## Danio rerio Splicing factor U2AF subunit (u2af2b)

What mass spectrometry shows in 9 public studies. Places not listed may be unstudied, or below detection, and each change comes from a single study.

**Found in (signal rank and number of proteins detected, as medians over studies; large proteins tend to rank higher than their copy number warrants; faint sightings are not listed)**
  PAC2 cells	rank 450 of 6400 (1 study)
  eye	rank 640 of 2700 (1 study)
  larval trunk	rank 1300 of 5700 (1 study)
  testis	rank 610 of 1100 (1 study)
  ventricle	rank 1500 of 5000 (1 study)
  atrium	rank 1600 of 5300 (1 study)
  sperm	rank 1900 of 4700 (1 study)
  embryo	rank 1400 of 2700 (2 studies, 980 to 1900)

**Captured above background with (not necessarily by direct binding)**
  AHA-labeled (4 mM, 48 h) vs unlabeled control [BONCAT (DBCO-agarose click) pull-downs from whole zebrafish larvae]: quantified only in AHA 48 h (n=3)